# Protein content of single-cell-derived spheroids of the human colorectal cancer line SW620 (1 to 255 of 3571)

SW620 is a colorectal cancer cell line derived from a lymph node metastasis in the same patient whose primary tumour gave rise to SW480. Single cells were sorted into low-adherence wells and grown into spheroids in serum-free medium containing EGF, FGF and B27 supplement. Whole spheroids were lysed and analysed by label-free data-independent mass spectrometry.

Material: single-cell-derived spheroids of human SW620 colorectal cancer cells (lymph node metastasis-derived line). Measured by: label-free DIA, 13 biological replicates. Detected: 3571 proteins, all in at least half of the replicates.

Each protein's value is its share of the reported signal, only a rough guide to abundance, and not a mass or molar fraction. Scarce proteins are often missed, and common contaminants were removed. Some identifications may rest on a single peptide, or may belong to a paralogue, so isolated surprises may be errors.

1. H2BC4 – Histone H2B type 1-C/E/F/G/I | 4.1%
2. ACTG1 – Actin, cytoplasmic 2 | 3.3%
3. KRT8 – Keratin, type II cytoskeletal 8 | 2.3%
4. H3-3A – Histone H3.3 | 2%
5. KRT18 – Keratin, type I cytoskeletal 18 | 1.9%
6. H4C1 – Histone H4 | 1.6%
7. DHX9 – ATP-dependent RNA helicase A | 1.2%
8. YWHAE – 14-3-3 protein epsilon | 1.1%
9. TUBA1C – Tubulin alpha-1C chain | 1%
10. HSPA8 – Heat shock cognate 71 kDa protein | 1%
11. PFN1 – Profilin-1 | 0.94%
12. H2AC20/H2AC18 – Histone H2A type 2-C | 0.93%
13. HSP90AB1 – Heat shock protein HSP 90-beta | 0.92%
14. PTMA – Prothymosin alpha | 0.92%
15. GAPDH – Glyceraldehyde-3-phosphate dehydrogenase | 0.89%
16. TUBB – Tubulin beta chain | 0.88%
17. HNRNPA2B1 – Heterogeneous nuclear ribonucleoproteins A2/B1 | 0.79%
18. KRT19 – Keratin, type I cytoskeletal 19 | 0.73%
19. WDR1 – WD repeat-containing protein 1 | 0.64%
20. PPIA – Peptidyl-prolyl cis-trans isomerase A | 0.62%
21. ENO1 – Alpha-enolase | 0.61%
22. PRDX1 – Peroxiredoxin-1 | 0.6%
23. PKM – Pyruvate kinase PKM | 0.59%
24. CFL1 – Cofilin-1 | 0.59%
25. RPS27A – Ubiquitin-ribosomal protein eS31 fusion protein | 0.54%
26. S100A6 – Protein S100-A6 | 0.51%
27. TMSB4X – Thymosin beta-4 | 0.5%
28. LDHA – L-lactate dehydrogenase A chain | 0.49%
29. RPL31 – Large ribosomal subunit protein eL31 | 0.49%
30. RPLP1 – Large ribosomal subunit protein P1 | 0.49%
31. EEF1A1/EEF1A1P5 – Elongation factor 1-alpha 1 | 0.47%
32. HSPD1 – 60 kDa heat shock protein, mitochondrial | 0.46%
33. TPI1 – Triosephosphate isomerase | 0.46%
34. HSP90AA1 – Heat shock protein HSP 90-alpha | 0.44%
35. HSPE1 – 10 kDa heat shock protein, mitochondrial | 0.44%
36. CAPZB – F-actin-capping protein subunit beta | 0.39%
37. PRDX2 – Peroxiredoxin-2 | 0.38%
38. TXN – Thioredoxin | 0.37%
39. ACTG2 – Actin, gamma-enteric smooth muscle | 0.36%
40. LDHB – L-lactate dehydrogenase B chain | 0.34%
41. NCL – Nucleolin | 0.32%
42. HNRNPA1 – Heterogeneous nuclear ribonucleoprotein A1 | 0.32%
43. RBMX – RNA-binding motif protein, X chromosome | 0.29%
44. YWHAZ – 14-3-3 protein zeta/delta | 0.29%
45. DDX5 – Probable ATP-dependent RNA helicase DDX5 | 0.28%
46. NPM1 – Nucleophosmin | 0.28%
47. RPL14 – Large ribosomal subunit protein eL14 | 0.28%
48. MDH2 – Malate dehydrogenase, mitochondrial | 0.27%
49. CALM1/CALM2/CALM3 – Calmodulin-1 | 0.26%
50. HNRNPK – Heterogeneous nuclear ribonucleoprotein K | 0.26%
51. SKP2 – S-phase kinase-associated protein 2 | 0.25%
52. S100A4 – Protein S100-A4 | 0.25%
53. EEF2 – Elongation factor 2 | 0.24%
54. H2AX – Histone H2AX | 0.23%
55. HNRNPH1 – Heterogeneous nuclear ribonucleoprotein H | 0.23%
56. EIF5A – Eukaryotic translation initiation factor 5A-1 | 0.23%
57. TAF15 – TATA-binding protein-associated factor 2N | 0.22%
58. NOP56 – Nucleolar protein 56 | 0.22%
59. TUBB4B – Tubulin beta-4B chain | 0.22%
60. ACTN4 – Alpha-actinin-4 | 0.22%
61. ATP5F1B – ATP synthase F(1) complex subunit beta, mitochondrial | 0.21%
62. PDIA3 – Protein disulfide-isomerase A3 | 0.21%
63. RAN – GTP-binding nuclear protein Ran | 0.21%
64. NME2 – Nucleoside diphosphate kinase B | 0.21%
65. HNRNPC – Heterogeneous nuclear ribonucleoproteins C1/C2 | 0.21%
66. SLC25A5 – ADP/ATP translocase 2 | 0.2%
67. ALDOA – Fructose-bisphosphate aldolase A | 0.2%
68. PGK1 – Phosphoglycerate kinase 1 | 0.2%
69. CLIC1 – Chloride intracellular channel protein 1 | 0.2%
70. STMN1 – Stathmin | 0.19%
71. HNRNPD – Heterogeneous nuclear ribonucleoprotein D0 | 0.19%
72. MSN – Moesin | 0.19%
73. ANXA2 – Annexin A2 | 0.19%
74. RPLP2 – Large ribosomal subunit protein P2 | 0.19%
75. SET – Protein SET | 0.19%
76. GSTP1 – Glutathione S-transferase P | 0.19%
77. EIF4A1 – Eukaryotic initiation factor 4A-I | 0.18%
78. UBA1 – Ubiquitin-like modifier-activating enzyme 1 | 0.18%
79. ERH – Enhancer of rudimentary homolog | 0.18%
80. PRDX3 – Thioredoxin-dependent peroxide reductase, mitochondrial | 0.18%
81. PGAM1 – Phosphoglycerate mutase 1 | 0.18%
82. TPP1 – Tripeptidyl-peptidase 1 | 0.17%
83. SRSF6 – Serine/arginine-rich splicing factor 6 | 0.17%
84. HSPA9 – Stress-70 protein, mitochondrial | 0.17%
85. FGD2 – FYVE, RhoGEF and PH domain-containing protein 2 | 0.17%
86. C1QBP – Complement component 1 Q subcomponent-binding protein, mitochondrial | 0.17%
87. PPA1 – Inorganic pyrophosphatase | 0.16%
88. RPS28 – Small ribosomal subunit protein eS28 | 0.16%
89. GCN1 – Stalled ribosome sensor GCN1 | 0.16%
90. RPL37A – Large ribosomal subunit protein eL43 | 0.16%, found in 12 of 13
91. RPL27A – Large ribosomal subunit protein uL15 | 0.16%
92. EEF1B2 – Elongation factor 1-beta | 0.16%
93. STRAP – Serine-threonine kinase receptor-associated protein | 0.15%
94. FXR1 – RNA-binding protein FXR1 | 0.15%
95. RPL11 – Large ribosomal subunit protein uL5 | 0.15%
96. YWHAQ – 14-3-3 protein theta | 0.15%
97. TUBB2B – Tubulin beta-2B chain | 0.15%, found in 9 of 13
98. TUBA4B – Tubulin-like protein alpha-4B | 0.14%, found in 10 of 13
99. CALR – Calreticulin | 0.14%
100. RPS18 – Small ribosomal subunit protein uS13 | 0.14%
101. YWHAB – 14-3-3 protein beta/alpha | 0.14%
102. HKDC1 – Hexokinase HKDC1 | 0.14%, found in 10 of 13
103. ETFB – Electron transfer flavoprotein subunit beta | 0.14%
104. NONO – Non-POU domain-containing octamer-binding protein | 0.14%
105. PCBP2 – Poly(rC)-binding protein 2 | 0.14%
106. NAP1L1 – Nucleosome assembly protein 1-like 1 | 0.14%
107. RPSA – Small ribosomal subunit protein uS2 | 0.14%
108. HSPA5 – Endoplasmic reticulum chaperone BiP | 0.14%
109. SRSF3 – Serine/arginine-rich splicing factor 3 | 0.14%
110. H2BC26 – Histone H2B type 3-B | 0.14%
111. PCNA – Proliferating cell nuclear antigen | 0.13%
112. HNRNPDL – Heterogeneous nuclear ribonucleoprotein D-like | 0.13%
113. TUFM – Elongation factor Tu, mitochondrial | 0.13%
114. HYOU1 – Hypoxia up-regulated protein 1 | 0.13%
115. ARHGDIA – Rho GDP-dissociation inhibitor 1 | 0.13%
116. GMPS – GMP synthase [glutamine-hydrolyzing] | 0.13%
117. AHCY – Adenosylhomocysteinase | 0.13%
118. PTMS – Parathymosin | 0.13%
119. RAB35 – Ras-related protein Rab-35 | 0.13%, found in 12 of 13
120. RPL12 – Large ribosomal subunit protein uL11 | 0.13%
121. HNRNPU – Heterogeneous nuclear ribonucleoprotein U | 0.13%
122. HSP90B1 – Endoplasmin | 0.13%
123. KPNB1 – Importin subunit beta-1 | 0.13%
124. SLC1A5 – Neutral amino acid transporter B(0) | 0.13%
125. SYNCRIP – Heterogeneous nuclear ribonucleoprotein Q | 0.12%
126. RPL22 – Large ribosomal subunit protein eL22 | 0.12%
127. EEF1D – Elongation factor 1-delta | 0.12%
128. LMNA – Prelamin-A/C | 0.12%
129. LGALS1 – Galectin-1 | 0.12%
130. CUTA – Protein CutA | 0.12%
131. RPS9 – Small ribosomal subunit protein uS4 | 0.12%
132. TRIM28 – Transcription intermediary factor 1-beta | 0.12%
133. H1-2 – Histone H1.2 | 0.12%
134. BANF1 – Barrier-to-autointegration factor | 0.12%
135. RAB1A – Ras-related protein Rab-1A | 0.11%
136. XRCC5 – X-ray repair cross-complementing protein 5 | 0.11%
137. LASP1 – LIM and SH3 domain protein 1 | 0.11%
138. SRSF2 – Serine/arginine-rich splicing factor 2 | 0.11%
139. TUBA4A – Tubulin alpha-4A chain | 0.11%
140. SUB1 – Activated RNA polymerase II transcriptional coactivator p15 | 0.11%
141. H1-5 – Histone H1.5 | 0.11%, found in 12 of 13
142. FKBP1A – Peptidyl-prolyl cis-trans isomerase FKBP1A | 0.11%
143. HNRNPF – Heterogeneous nuclear ribonucleoprotein F | 0.11%
144. FASN – Fatty acid synthase | 0.11%
145. MIF – Macrophage migration inhibitory factor | 0.11%
146. PCBD1 – Pterin-4-alpha-carbinolamine dehydratase | 0.11%
147. PDAP1 – 28 kDa heat- and acid-stable phosphoprotein | 0.11%
148. ANP32A – Acidic leucine-rich nuclear phosphoprotein 32 family member A | 0.11%
149. MYL6 – Myosin light polypeptide 6 | 0.1%
150. CCT3 – T-complex protein 1 subunit gamma | 0.1%
151. PARK7 – Parkinson disease protein 7 | 0.1%
152. LCP1 – Plastin-2 | 0.1%
153. MDH1 – Malate dehydrogenase, cytoplasmic | 0.1%
154. LGALS3BP – Galectin-3-binding protein | 0.1%
155. ATP5F1A – ATP synthase F(1) complex subunit alpha, mitochondrial | 0.1%
156. EIF6 – Eukaryotic translation initiation factor 6 | 0.1%
157. HMGB1 – High mobility group protein B1 | 0.1%
158. CANX – Calnexin | 0.1%
159. RPS7 – Small ribosomal subunit protein eS7 | 0.1%
160. FH – Fumarate hydratase, mitochondrial | 0.1%
161. CAPZA1 – F-actin-capping protein subunit alpha-1 | 0.1%
162. RPS19 – Small ribosomal subunit protein eS19 | 0.1%
163. STIP1 – Stress-induced-phosphoprotein 1 | 0.1%
164. CCT8 – T-complex protein 1 subunit theta | 0.1%
165. PPP2CA – Serine/threonine-protein phosphatase 2A catalytic subunit alpha isoform | 0.099%
166. PDIA4 – Protein disulfide-isomerase A4 | 0.099%
167. TPM4 – Tropomyosin alpha-4 chain | 0.098%
168. EEF1G – Elongation factor 1-gamma | 0.098%
169. PTBP1 – Polypyrimidine tract-binding protein 1 | 0.097%
170. HNRNPM – Heterogeneous nuclear ribonucleoprotein M | 0.096%
171. CKAP5 – Cytoskeleton-associated protein 5 | 0.096%, found in 12 of 13
172. P4HB – Protein disulfide-isomerase | 0.096%
173. TALDO1 – Transaldolase | 0.095%
174. RPS3 – Small ribosomal subunit protein uS3 | 0.095%
175. NUP88 – Nuclear pore complex protein Nup88 | 0.095%
176. KHSRP – Far upstream element-binding protein 2 | 0.094%
177. RPS12 – Small ribosomal subunit protein eS12 | 0.094%
178. PA2G4 – Proliferation-associated protein 2G4 | 0.093%
179. NACA – Nascent polypeptide-associated complex subunit alpha, muscle-specific form | 0.093%
180. RAB11B – Ras-related protein Rab-11B | 0.092%
181. IPO5 – Importin-5 | 0.091%
182. RPS14 – Small ribosomal subunit protein uS11 | 0.091%
183. ARF1 – ADP-ribosylation factor 1 | 0.091%
184. ACTBL2 – Beta-actin-like protein 2 | 0.09%
185. CAT – Catalase | 0.09%
186. MATR3 – Matrin-3 | 0.09%
187. NNT – NAD(P) transhydrogenase, mitochondrial | 0.09%
188. DDX39B – Spliceosome RNA helicase DDX39B | 0.09%
189. CTNNB1 – Catenin beta-1 | 0.089%
190. CYB5B – Cytochrome b5 type B | 0.088%
191. SFPQ – Splicing factor, proline- and glutamine-rich | 0.087%
192. EIF4A2 – Eukaryotic initiation factor 4A-II | 0.087%
193. SNRPF – Small nuclear ribonucleoprotein F | 0.085%
194. MT-CO2 – Cytochrome c oxidase subunit 2 | 0.085%
195. VIM – Vimentin | 0.085%
196. TXNDC17 – Thioredoxin domain-containing protein 17 | 0.084%
197. YWHAG – 14-3-3 protein gamma | 0.084%
198. PAICS – Bifunctional phosphoribosylaminoimidazole carboxylase/phosphoribosylaminoimidazole succinocarboxamide synthetase | 0.084%
199. SRSF1 – Serine/arginine-rich splicing factor 1 | 0.083%
200. CLTC – Clathrin heavy chain 1 | 0.083%
201. EWSR1 – RNA-binding protein EWS | 0.082%
202. UBE2N – Ubiquitin-conjugating enzyme E2 N | 0.082%
203. PGD – 6-phosphogluconate dehydrogenase, decarboxylating | 0.081%
204. VIL1 – Villin-1 | 0.08%
205. RPL26 – Large ribosomal subunit protein uL24 | 0.08%, found in 12 of 13
206. PTGES3 – Prostaglandin E synthase 3 | 0.079%
207. SOD1 – Superoxide dismutase [Cu-Zn] | 0.079%
208. NASP – Nuclear autoantigenic sperm protein | 0.078%
209. MRPS7 – Small ribosomal subunit protein uS7m | 0.078%, found in 12 of 13
210. RBBP7 – Histone-binding protein RBBP7 | 0.078%
211. PEBP1 – Phosphatidylethanolamine-binding protein 1 | 0.078%
212. TKT – Transketolase | 0.077%
213. RACK1 – Small ribosomal subunit protein RACK1 | 0.077%
214. DSP – Desmoplakin | 0.077%
215. RPL18 – Large ribosomal subunit protein eL18 | 0.076%
216. RPS16 – Small ribosomal subunit protein uS9 | 0.076%
217. DPYSL2 – Dihydropyrimidinase-related protein 2 | 0.076%
218. SRSF7 – Serine/arginine-rich splicing factor 7 | 0.076%
219. HSPA1A/HSPA1B – Heat shock 70 kDa protein 1A | 0.075%
220. CSNK2A1 – Casein kinase II subunit alpha | 0.075%
221. RPL9 – Large ribosomal subunit protein uL6 | 0.074%
222. RPS2 – Small ribosomal subunit protein uS5 | 0.074%
223. GOLGA3 – Golgin subfamily A member 3 | 0.074%
224. CCT2 – T-complex protein 1 subunit beta | 0.074%
225. CDK1 – Cyclin-dependent kinase 1 | 0.074%
226. PRDX6 – Peroxiredoxin-6 | 0.073%
227. GDI2 – Rab GDP dissociation inhibitor beta | 0.073%
228. PRDX5 – Peroxiredoxin-5, mitochondrial | 0.073%
229. TIMM50 – Mitochondrial import inner membrane translocase subunit TIM50 | 0.072%
230. HSPH1 – Heat shock protein 105 kDa | 0.071%
231. RPS20 – Small ribosomal subunit protein uS10 | 0.071%
232. IMMT – MICOS complex subunit MIC60 | 0.07%
233. PRKCSH – Glucosidase 2 subunit beta | 0.07%
234. RPL38 – Large ribosomal subunit protein eL38 | 0.07%
235. XRCC6 – X-ray repair cross-complementing protein 6 | 0.07%
236. FUBP1 – Far upstream element-binding protein 1 | 0.069%
237. PPIB – Peptidyl-prolyl cis-trans isomerase B | 0.069%
238. GSTO1 – Glutathione S-transferase omega-1 | 0.069%
239. ST13 – Hsc70-interacting protein | 0.069%
240. SNRPD3 – Small nuclear ribonucleoprotein Sm D3 | 0.069%
241. NDUFS6 – NADH dehydrogenase [ubiquinone] iron-sulfur protein 6, mitochondrial | 0.069%
242. PSME1 – Proteasome activator complex subunit 1 | 0.069%
243. NAP1L4 – Nucleosome assembly protein 1-like 4 | 0.069%
244. ALDH2 – Aldehyde dehydrogenase, mitochondrial | 0.068%
245. ILF2 – Interleukin enhancer-binding factor 2 | 0.068%
246. PCBP1 – Poly(rC)-binding protein 1 | 0.068%
247. APEX1 – DNA repair nuclease/redox regulator APEX1 | 0.068%
248. LMNB1 – Lamin-B1 | 0.068%
249. RPS3A – Small ribosomal subunit protein eS1 | 0.068%
250. SSBP1 – Single-stranded DNA-binding protein, mitochondrial | 0.068%
251. AKR1C3 – Aldo-keto reductase family 1 member C3 | 0.067%
252. RPS27 – Small ribosomal subunit protein eS27 | 0.067%
253. CS – Citrate synthase, mitochondrial | 0.067%
254. SRRM2 – Serine/arginine repetitive matrix protein 2 | 0.067%
255. EIF4H – Eukaryotic translation initiation factor 4H | 0.066%

The most abundant proteins are histones, cytoplasmic actin and keratins 8, 18 and 19, consistent with an epithelial carcinoma line. Chaperones (HSPA8, HSP90AB1, HSPD1) and glycolytic enzymes (GAPDH, ENO1, PKM, LDHA, TPI1) are also prominent. Each sample is one spheroid grown from a single cell, so clone-to-clone variation is part of what is measured.